== Mtmr9 (Myotubularin-related protein 9), Mus musculus ==

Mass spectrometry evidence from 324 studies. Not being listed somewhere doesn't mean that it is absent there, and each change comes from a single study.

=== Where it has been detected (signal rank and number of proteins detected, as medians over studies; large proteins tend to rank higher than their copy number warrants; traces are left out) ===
nucleus pulposus: no. 780 of 4300 (1 study)
mini-oocytes: no. 1100 of 6000 (1 study)
late 2-cell embryo: no. 1000 of 5200 (2 studies, 930 to 1200)
late 1-cell embryo: no. 1100 of 5200 (2 studies, 910 to 1300)
MII oocytes: no. 1200 of 5200 (2 studies, 990 to 1300)
preosteoclasts: no. 1300 of 5600 (1 study)
lens fiber cells: no. 910 of 2300 (1 study)
round spermatids: no. 1600 of 6100 (2 studies)
spinal cord: no. 1600 of 5400 (2 studies, 1400 to 1800)
full-grown oocytes: no. 1400 of 3800 (2 studies, 980 to 1800)
dorsal root ganglion: no. 2000 of 7900 (3 studies, 1600 to 2500)
peripheral nerve: no. 1300 of 2900 (1 study)
spermatogonia: no. 2000 of 7300 (1 study)
pancreatic islets: no. 1800 of 5700 (6 studies, 860 to 2700)
oocytes: no. 1500 of 3700 (3 studies, 590 to 2200)
MIN6 cells: no. 1800 of 5600 (2 studies, 1700 to 2000)
lens: no. 1400 of 3100 (2 studies, 1200 to 1500)
thalamus: no. 2400 of 8800 (1 study)
sciatic nerve: no. 2200 of 6700 (4 studies, 1800 to 2300)
ovary: no. 2400 of 7900 (1 study)
activated CD4+ T cells: no. 1800 of 4600 (2 studies)
hippocampal neurons: no. 2300 of 7300 (2 studies, 2000 to 2700)
bone marrow inflammatory monocytes: no. 2200 of 6700 (1 study)
cardiac outflow tract: no. 2200 of 6200 (1 study)
cortical astrocytes: no. 2300 of 6500 (1 study)
brain: no. 2200 of 5900 (31 studies, middle half 2000 to 2700)
primary neurons: no. 2800 of 9200 (1 study)
olfactory bulb: no. 2100 of 5200 (2 studies, 1400 to 2800)
bone marrow neutrophils: no. 2000 of 4200 (1 study)
prefrontal cortex: no. 2300 of 5600 (4 studies, 1900 to 3200)
cortex: no. 1600 of 2900 (2 studies, 1000 to 2300)
spinal cord macrophages: no. 2800 of 8400 (1 study)
cultured microglia: no. 2600 of 7000 (1 study)
epididymal white adipose tissue: no. 2500 of 6700 (2 studies, 2400 to 2700)
testis: no. 2400 of 5900 (7 studies, 1600 to 3800)
large intestine: no. 2700 of 7300 (1 study)
forebrain: no. 2700 of 7600 (1 study)
NSC-34 cells: no. 2500 of 6300 (1 study)
E0771 cells: no. 2500 of 6000 (1 study)
cardiomyocytes: no. 2400 of 5500 (1 study)
mixed forebrain culture: no. 1900 of 3300 (1 study)
blastocyst: no. 2300 of 5200 (2 studies, 1800 to 2900)
colon (Mus musculus with Citrobacter rodentium): no. 2200 of 4700 (1 study)
oocytes and preimplantation embryos: no. 1700 of 2600 (1 study)
nucleus accumbens: no. 2400 of 5400 (1 study)
subcutaneous adipose tissue: no. 3100 of 8700 (1 study)
striatum: no. 2600 of 6100 (6 studies, 2200 to 4200)
gastric epithelial cells: no. 2200 of 4400 (1 study)
hypothalamus: no. 2600 of 6300 (5 studies, 2000 to 2700)
spermatocytes: no. 2800 of 7000 (1 study)
bone marrow: no. 2900 of 7600 (2 studies, 2100 to 3700)
naive CD4+ T cells: no. 2200 of 4200 (2 studies, 2000 to 2300)
forebrain excitatory neurons: no. 2300 of 4700 (1 study)
visceral adipose tissue: no. 3200 of 8700 (1 study)
pancreatic cancer organoids: no. 2500 of 5100 (1 study)
cerebral cortex: no. 2600 of 5600 (12 studies, middle half 2300 to 2800)
activated splenocytes: no. 2500 of 5000 (1 study)
thoracic aorta: no. 3100 of 7900 (1 study)
Th2 cells: no. 3000 of 7200 (2 studies, 1900 to 4000)
corpus callosum: no. 2500 of 5100 (2 studies, 2200 to 2800)
embryo: no. 2600 of 5400 (2 studies, 2200 to 3000)
brainstem: no. 2500 of 5000 (2 studies, 2000 to 2900)
embryonic stem cells: no. 2700 of 5600 (17 studies, middle half 2300 to 3000)
kidney glomerulus: no. 3400 of 8800 (1 study)
cortical neurons: no. 2700 of 5800 (6 studies, 1900 to 3600)
alveolar macrophages: no. 2300 of 4000 (1 study)
peritoneal macrophages: no. 3100 of 6800 (1 study)
tenocytes: no. 2900 of 6200 (1 study)
gonadal adipose tissue: no. 3000 of 6400 (1 study)
macrophages: no. 2800 of 5500 (2 studies, 2200 to 3300)
skeletal muscle: no. 3000 of 6600 (2 studies, 740 to 5300)
retina: no. 2900 of 6100 (5 studies, 620 to 5100)
neuroblastoma tumor: no. 3400 of 8200 (2 studies, 3200 to 3600)
lung: no. 3100 of 6800 (10 studies, middle half 2400 to 3700)
subcutaneous white adipose tissue: no. 2900 of 6100 (3 studies, 2400 to 3900)
neural retina: no. 3000 of 6200 (2 studies, 3000 to 3100)
brain endothelial cells: no. 2700 of 5200 (2 studies, 1700 to 3800)
bone marrow-derived macrophages: no. 3000 of 6300 (6 studies, 1700 to 3700)
midbrain: no. 2700 of 5100 (1 study)
lung neutrophils: no. 2500 of 4200 (1 study)
liver endothelial cells: no. 2500 of 4100 (1 study)
kidney tubules: no. 3100 of 6600 (1 study)
liver sinusoidal endothelial cells: no. 3100 of 6500 (1 study)
cultured hippocampal neurons: no. 2600 of 4400 (1 study)
quadriceps muscle: no. 2500 of 4000 (1 study)
CGR8 cells: no. 3000 of 6000 (1 study)
hippocampus: no. 2700 of 4800 (29 studies, middle half 2100 to 3000)
neocortex: no. 2800 of 5100 (1 study)
microglia: no. 3200 of 6500 (6 studies, 2400 to 5200)
embryo head: no. 3400 of 7400 (1 study)
gastruloids: no. 2800 of 5000 (1 study)
cerebellum: no. 3100 of 6000 (7 studies, 380 to 4200)
colon epithelial cells: no. 3400 of 7300 (2 studies)
inhibitory forebrain neurons: no. 2500 of 3800 (1 study)
mast cells: no. 3300 of 6600 (1 study)
peritoneal mast cells: no. 2800 of 4700 (1 study)
cortical neurons (Mus musculus with West Nile virus): no. 2900 of 4800 (1 study)
Ba/F3 cells: no. 3100 of 5700 (1 study)
glomeruli: no. 4100 of 9700 (1 study)
RAW264.7 cells: no. 3100 of 5700 (2 studies, 3100 to 3200)
cytotoxic T cells: no. 3400 of 6700 (4 studies, 2900 to 3900)
blood myeloid cells: no. 3300 of 6000 (1 study)
pericytes: no. 3000 of 5000 (1 study)
distal colon: no. 3300 of 6000 (1 study)
jejunum: no. 3700 of 7600 (2 studies, 3000 to 4400)
splenic red pulp macrophages: no. 3400 of 6400 (1 study)
Hepa 1-6 cells: no. 3800 of 7800 (1 study)
N9 microglia: no. 3400 of 6300 (1 study)
stomach: no. 3800 of 7700 (3 studies, 2300 to 3900)
T cells: no. 3300 of 5700 (2 studies, 2700 to 3800)
cortico-hippocampal neurons: no. 2700 of 4000 (1 study)
pancreas: no. 3800 of 7400 (2 studies, 3100 to 4400)
posterior presomitic mesoderm: no. 3700 of 7400 (1 study)
Th17 cells: no. 3400 of 6000 (1 study)
fibroblasts: no. 3900 of 7900 (1 study)
brown adipose tissue: no. 3700 of 7000 (2 studies, 3100 to 4300)
C2C12 cells: no. 3800 of 7200 (1 study)
anterior presomitic mesoderm: no. 3900 of 7500 (1 study)
colon: no. 4100 of 8200 (4 studies, 2900 to 4600)
paw skin: no. 3800 of 6900 (2 studies)
kidney: no. 3800 of 6800 (9 studies, middle half 3100 to 4200)
calvarial osteoblasts: no. 3300 of 4800 (1 study)
proximal colon: no. 3600 of 5900 (1 study)
skin fibroblasts: no. 3500 of 5400 (1 study)
ileum: no. 3700 of 6100 (1 study)
CD4+ T cells: no. 4000 of 7100 (6 studies, 3100 to 4400)
somites: no. 4200 of 7500 (1 study)
AML cells: no. 3600 of 5600 (1 study)
BV-2 cells: no. 4400 of 8100 (1 study)
intestine: no. 3900 of 6200 (2 studies, 3000 to 4900)
embryonic fibroblasts: no. 4100 of 6900 (10 studies, middle half 3400 to 4400)
CD8+ T cells: no. 4100 of 6900 (8 studies, middle half 4000 to 4500)
liver: no. 4200 of 7100 (14 studies, middle half 3700 to 4700)
ML-1 cells: no. 4200 of 7000 (1 study)
mIMCD3 cells: no. 3700 of 5500 (1 study)
small intestine: no. 4200 of 6900 (1 study)
podocytes: no. 4400 of 7400 (1 study)
J774A.1 cells: no. 3900 of 5900 (1 study)
spleen: no. 4700 of 8100 (5 studies, 1900 to 5700)
lung fibroblasts: no. 4400 of 7100 (1 study)
gonadal white adipocytes: no. 4600 of 7600 (1 study)
B cells: no. 4400 of 6800 (2 studies, 4000 to 4800)
MH22a cells: no. 4200 of 6300 (1 study)
IMG microglial cells: no. 4700 of 7700 (2 studies, 4100 to 5300)
γδT17 cells: no. 4200 of 6100 (1 study)
blood progenitor cells: no. 4900 of 8300 (1 study)
adipose tissue: no. 4400 of 6500 (1 study)
MutuDC cells: no. 4500 of 6400 (1 study)
pluripotent stem cells: no. 4700 of 7000 (1 study)
activated B cells: no. 5000 of 7800 (2 studies, 4900 to 5100)
spinal cord stem cell cultures: no. 5100 of 7700 (1 study)
mammary xenograft tumor (Homo sapiens with Mus musculus): no. 5300 of 8100 (1 study)
B16-F10 cells: no. 5100 of 7400 (1 study)
thymus: no. 5300 of 8000 (1 study)
intestinal epithelial cells: no. 5100 of 7300 (1 study)

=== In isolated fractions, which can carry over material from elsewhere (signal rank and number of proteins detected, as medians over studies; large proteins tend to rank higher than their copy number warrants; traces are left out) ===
cortical neuron neurites, neurites: no. 1000 of 4500 (1 study)
hippocampus, cytosol: no. 1800 of 7800 (1 study)
cerebral cortex, cytosol: no. 1900 of 8200 (1 study)
brain microvessels, microvascular fragments: no. 2200 of 9100 (1 study)
cerebral cortex, synaptoneurosomes: no. 2200 of 8600 (1 study)
cerebral cortex, synaptosomes: no. 2300 of 8100 (1 study)

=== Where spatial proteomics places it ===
cytoplasm: liver

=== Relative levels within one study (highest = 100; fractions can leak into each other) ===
brain 100, kidney 47, liver 29
cultured microglia 100, microglia 53, BV-2 cells 29
brain 100, kidney 46, liver 41
brain 100, lung 55, spleen 54, bone marrow 48, down to kidney 22
dorsal root ganglion 100, sciatic nerve 87, dorsal spinal cord 78, paw skin 36
fractions of neural stem cells: cytosol 100, whole 66, nucleus 41

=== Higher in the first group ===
heterozygous Chchd10 mutant knock-in vs wild type — heart tissue of mice — 1.3× (n=4)
hepatocyte-specific Atg7 knockout vs control — cytoplasmic fraction of livers from 3-month-old C57BL/6 mice — 1.9×
hepatocyte Atg7 knockout with p62 S351A vs control — cytoplasmic fraction of livers from 3-month-old C57BL/6 mice — 2×
32 °C vs 37 °C, both in 350 mOsm/l medium — quiescent primary lung fibroblasts from mice, grown to confluence in culture — 1.5× (n=2)
postnatal day 5 vs day 2 — oocytes isolated from mouse ovaries — 1.5× (n=6)
Pkp2 conditional knockout vs control — right ventricle of mice — 2.1× (n=5)

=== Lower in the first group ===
anti-CD40 + IL-4 (40 h) vs naive — B cells purified from lymph nodes of adult C57BL/6 mice — 1.5× (n=3)
anti-IgM + anti-CD40 (40 h) vs naive — B cells purified from lymph nodes of adult C57BL/6 mice — 2.1× (n=3)
anti-IgM + anti-CD40 + IL-4 (40 h) vs naive — B cells purified from lymph nodes of adult C57BL/6 mice — 1.5× (n=3)
blastocyst vs full-grown oocyte — blastocysts from C57BL/6J female x PWK/PhJ male mice, cultured in vitro from 8-cell embryos vs full-grown oocytes of C57BL/6J female mice — quantified only in Full-grown oocyte (n=2)
wild-type C. rodentium-attached cells (6 dpi) vs uninfected — EpCAM+ colonic epithelial cells sorted from distal colon of C57BL/6 mice — 1.8× (n=3)
CRM12 C. rodentium-attached cells (6 dpi) vs uninfected — EpCAM+ colonic epithelial cells sorted from distal colon of C57BL/6 mice — 1.8× (n=3)
CYLD-deficient vs wild-type, day 4 of reprogramming — mouse embryonic fibroblasts and early iPSC colonies during reprogramming with Yamanaka factors — 1.7× (n=3)
120 h vs 0 h — mouse embryonic stem cell-derived gastruloids — 1.7× (n=3)
6-AN/Cys@ZIF-8 (24 h) vs untreated — mouse Hepa1-6 hepatoma cells — 1.9× (n=4)
Foxn1 overexpression vs GFP control, both in hypoxia — cultured mouse keratinocytes co-cultured with dermal fibroblasts — 1.6×
Mov10l1 conditional knockout vs littermate control — testes of adult mice — 1.5× (n=5)

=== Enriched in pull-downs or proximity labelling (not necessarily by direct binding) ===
Nb381-DBF (GRID2-targeted) vs MBF-COOH photosensitizer — biotin-labeled proteins enriched from mouse cerebellum after in vivo photo-proximity labeling with labeling reagent 2 — quantified only in Nb381-DBF (n=2)
Anxa1-Cre APEX2 pull-down vs Cre-negative control, Lrrk2 G2019S vehicle — streptavidin pull-downs of APEX2-biotinylated proteins from the substantia nigra pars compacta of adult mice with Anxa1-Cre-targeted dopamine neurons — 8.2× (n=3)

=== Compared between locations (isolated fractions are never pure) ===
brain capillary fraction vs whole brain lysate — Mus musculus — 5.6× lower (n=4)
kidney vs brain — Mus musculus — 2.1× lower (n=2)
kidney vs brain — Mus musculus — 2.2× lower (n=2)
liver vs brain — Mus musculus — 3.4× lower (n=2)
liver vs brain — Mus musculus — 2.5× lower (n=2)
nucleus vs cytosol — mouse neural stem cells — 2.4× lower (n=4)
pDC vs cDC2 — Mus musculus — 2.1× lower (n=4)